Title: Atp5mk, ATP synthase F(0) complex subunit k, mitochondrial in Rattus norvegicus

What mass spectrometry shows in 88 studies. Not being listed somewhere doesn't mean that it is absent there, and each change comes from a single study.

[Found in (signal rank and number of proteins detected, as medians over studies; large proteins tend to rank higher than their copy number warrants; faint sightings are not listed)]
- atrial cardiomyocytes	no. 110 of 4400 (1 study)
- INS-1E cells	no. 250 of 10000 (1 study)
- cardiomyocytes	no. 190 of 3000 (3 studies, 83 to 920)
- left ventricle	no. 300 of 5400 (1 study)
- right ventricle	no. 250 of 3200 (2 studies, 210 to 280)
- right atrium	no. 340 of 5700 (1 study)
- heart left ventricle	no. 250 of 3000 (6 studies, 60 to 890)
- left atrium	no. 380 of 5600 (1 study)
- heart	no. 250 of 2100 (13 studies, middle half 200 to 370)
- heart ventricle	no. 260 of 2100 (1 study)
- muscle	no. 260 of 1400 (1 study)
- cultured neuronal cells	no. 580 of 6300 (1 study)
- cerebellar white matter	no. 520 of 4900 (1 study)
- kidney	no. 470 of 4000 (6 studies, 340 to 1200)
- cerebellum molecular layer	no. 560 of 5100 (1 study)
- primary hepatocytes	no. 380 of 2200 (1 study)
- spinal cord	no. 640 of 5500 (4 studies, 370 to 860)
- skeletal muscle	no. 440 of 2600 (2 studies, 260 to 620)
- prostate	no. 570 of 3900 (1 study)
- neocortex	no. 580 of 3300 (1 study)
- submandibular gland	no. 710 of 4700 (1 study)
- brain	no. 570 of 2800 (7 studies, 380 to 950)
- trigeminal ganglion	no. 750 of 4800 (1 study)
- frontal cortex	no. 820 of 5800 (2 studies, 600 to 1000)
- nucleus accumbens	no. 880 of 5900 (2 studies, 540 to 1200)
- liver	no. 630 of 2900 (12 studies, middle half 500 to 710)
- PC12 cells	no. 800 of 3600 (1 study)
- hippocampus	no. 920 of 4600 (8 studies, middle half 420 to 1500)
- blood	no. 580 of 1400 (1 study)
- spinal dorsal horn	no. 670 of 1700 (1 study)
- INS-1 cells	no. 1100 of 4600 (1 study)
- thymus	no. 1000 of 3800 (1 study)
- INS-1 832/13 cells	no. 970 of 3200 (1 study)
- medial amygdala	no. 1200 of 4500 (1 study)
- plantaris muscle	no. 620 of 1100 (1 study)
- bone marrow mesenchymal stromal cells	no. 1600 of 7300 (1 study)
- astrocytes	no. 1200 of 3700 (1 study)
- testis	no. 1200 of 3000 (4 studies, 920 to 1600)
- cortical neurons	no. 1600 of 4700 (1 study)
- cardiac fibroblasts	no. 1300 of 2800 (1 study)
- RCS cells	no. 1500 of 3400 (1 study)
- colon	no. 1100 of 1800 (1 study)
- cochlea	no. 1200 of 2000 (1 study)
- spleen	no. 1400 of 2600 (1 study)
- lung	no. 1900 of 3900 (2 studies, 1300 to 2500)
- NR8383 cells	no. 2500 of 6000 (1 study)
- oligodendrocyte precursor cells	no. 1900 of 3400 (1 study)
- ovary	no. 1600 of 2300 (1 study)
- medial prefrontal cortex	no. 2500 of 4500 (1 study)
- neurointermediate lobe of pituitary	no. 4100 of 7400 (2 studies, 3700 to 4500)

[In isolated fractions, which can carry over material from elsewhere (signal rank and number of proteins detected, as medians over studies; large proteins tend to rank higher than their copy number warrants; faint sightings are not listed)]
- INS-1E cells, membranes	no. 95 of 9300 (1 study)
- frontal cortex, synaptosomes	no. 520 of 6700 (1 study)
- kidney, mitochondria	no. 230 of 810 (1 study)
- INS-1E cells, nucleus	no. 810 of 9300 (1 study)
- liver, microsomes	no. 660 of 5400 (1 study)
- hippocampus, synaptoneurosomes	no. 1100 of 3800 (1 study)

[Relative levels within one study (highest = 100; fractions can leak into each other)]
- heart 100, skeletal muscle 55, kidney 37, brain 27, down to spleen 4
- skeletal muscle 100, kidney 98, testis 33, lung 16
- kidney 100, brain 87, liver 55, testis 37
- fractions of INS-1E cells: membranes 100, whole 46, nucleus 19, cytoplasm 1

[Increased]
- angiotumoroid (tumor cells plus microvascular fragments) vs tumor cell spheroid [angiotumoroids of primary rat breast tumor cells co-cultured with adipose-derived microvascular fragments in low-attachment culture vs spheroids of primary rat breast tumor cells grown in low-attachment culture]: 1.7× (n=4)
- iE-DAP with CDX vs iE-DAP alone [rat alveolar macrophage NR8383 cells]: 1.7× (n=4)

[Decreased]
- supravalvar aortic stenosis vs sham control, both sedentary [left ventricle myocardium of adult Wistar rats]: 1.6× (n=10)

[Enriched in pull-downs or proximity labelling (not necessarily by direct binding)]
- Tent5a wild-type pull-down vs uninduced control pull-down [anti-HA pull-downs from rat INS-1E cells]: quantified only in Tent5a WT (n=4)
- catalytically inactive Tent5a M1 pull-down vs uninduced control pull-down [anti-HA pull-downs from rat INS-1E cells]: quantified only in Tent5a M1 (n=4)
- PDE2A2-mCherry pull-down vs mCherry alone [RFP-Trap pull-downs from neonatal rat ventricular myocytes]: 2.9× (n=3)

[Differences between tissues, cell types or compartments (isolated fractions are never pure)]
- brain vs liver [Rattus norvegicus]: 1.7× higher (n=3)
- cardiac fibroblasts vs cardiomyocytes [Rattus norvegicus]: 1.8× lower (n=3)
- defect callus with scaffold vs contralateral bone, diabetic rats, 21 days [femoral bone tissue of rats]: 1.7× higher (n=4)
- cytoplasm vs total lysate [Rattus norvegicus INS-1E cells]: 150× lower (n=3)
- membrane fraction vs total lysate [Rattus norvegicus INS-1E cells]: 1.8× higher (n=3)
- nucleus vs total lysate [Rattus norvegicus INS-1E cells]: 2.4× lower (n=3)
- kidney vs lung [Rattus norvegicus]: 8.8× higher (n=8, technical repeats)
- kidney vs liver [Rattus norvegicus]: 1.8× higher (n=3)
- left atrium vs left ventricle [heart tissue of rats]: 1.7× lower (n=3)
- lung vs kidney [Rattus norvegicus]: 6.5× lower (n=4)
- skeletal muscle vs liver, both fresh frozen [Rattus norvegicus]: 2.4× higher (n=4)
- testis vs liver, both fresh frozen [Rattus norvegicus]: 2.2× lower (n=4)
- testis vs kidney [Rattus norvegicus]: 2.9× lower (n=4)